== Proteins captured by the PL4 pyridoxal probe in Escherichia coli K12 ΔpdxJ ==

This pull-down maps which proteins take up a synthetic pyridoxal analogue in place of the cofactor pyridoxal 5'-phosphate (PLP). Live E. coli K12 ΔpdxJ cells, which cannot synthesise PLP, were treated with the alkyne probe PL4. After lysis and borohydride reduction, probe-bound proteins were clicked to biotin and enriched on avidin beads, then compared with a DMSO-treated control.

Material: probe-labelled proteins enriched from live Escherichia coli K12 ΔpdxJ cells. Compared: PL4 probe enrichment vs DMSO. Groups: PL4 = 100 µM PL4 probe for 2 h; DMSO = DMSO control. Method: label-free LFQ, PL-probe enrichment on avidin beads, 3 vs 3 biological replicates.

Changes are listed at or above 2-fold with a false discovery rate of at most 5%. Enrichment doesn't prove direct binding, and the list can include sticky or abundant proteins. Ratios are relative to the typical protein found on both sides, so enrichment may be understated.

Of 1053 proteins compared, 29 were enriched.

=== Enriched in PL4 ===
Gene,Protein name,Fold change,Same direction in
yggS,Pyridoxal phosphate homeostasis protein,210-fold,3/3
selA,L-seryl-tRNA(Sec) selenium transferase,52-fold,3/3
trpB,Tryptophan synthase beta chain,49-fold,3/3
ldcC,Constitutive lysine decarboxylase,44-fold,3/3
metB,Cystathionine gamma-synthase,29-fold,3/3
lysA,Diaminopimelate decarboxylase,29-fold,3/3
cysM,Cysteine synthase B,26-fold,3/3
aspC,Aspartate aminotransferase,12-fold,3/3
alr,"Alanine racemase, biosynthetic",7.9-fold,3/3
ilvA,L-threonine dehydratase biosynthetic IlvA,6-fold,3/3
manX,PTS system mannose-specific EIIAB component,4.8-fold,3/3
glyA,Serine hydroxymethyltransferase,4.5-fold,3/3
cysK,Cysteine synthase A,3.7-fold,3/3
hisI,Histidine biosynthesis bifunctional protein HisIE,3.6-fold,3/3
tyrB,Aromatic-amino-acid aminotransferase,3.5-fold,3/3
nrdA,Ribonucleoside-diphosphate reductase 1 subunit alpha,3.3-fold,3/3
dut,Deoxyuridine 5'-triphosphate nucleotidohydrolase,3-fold,3/3
cadA,Inducible lysine decarboxylase,2.9-fold,3/3
serC,Phosphoserine aminotransferase,2.8-fold,3/3
sucB,Dihydrolipoyllysine-residue succinyltransferase component of 2-oxoglutarate dehydrogenase complex,2.7-fold,3/3
coaBC,Coenzyme A biosynthesis bifunctional protein CoaBC,2.5-fold,3/3
aroA,3-phosphoshikimate 1-carboxyvinyltransferase,2.3-fold,3/3
yajQ,Nucleotide-binding protein YajQ,2.3-fold,3/3
lsrF,"3-hydroxy-5-phosphonooxypentane-2,4-dione thiolase",2.2-fold,3/3
nnr,Bifunctional NAD(P)H-hydrate repair enzyme Nnr,2.1-fold,3/3
sufS,Cysteine desulfurase,2.1-fold,3/3
pfkB,ATP-dependent 6-phosphofructokinase isozyme 2,2.1-fold,3/3

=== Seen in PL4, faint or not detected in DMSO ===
Gene,Protein name,Replicates detected
lepB,Signal peptidase I,3/3
adiA,Biodegradative arginine decarboxylase,3/3

Most of the strongest hits bind PLP: the PLP homeostasis protein YggS and PLP-dependent enzymes of amino acid metabolism, including selenocysteine synthase SelA, tryptophan synthase beta, lysine and diaminopimelate decarboxylases, cystathionine gamma-synthase and aspartate aminotransferase. Weaker hits such as the mannose PTS component ManX or ribonucleotide reductase NrdA are not known PLP enzymes and may bind the probe nonspecifically.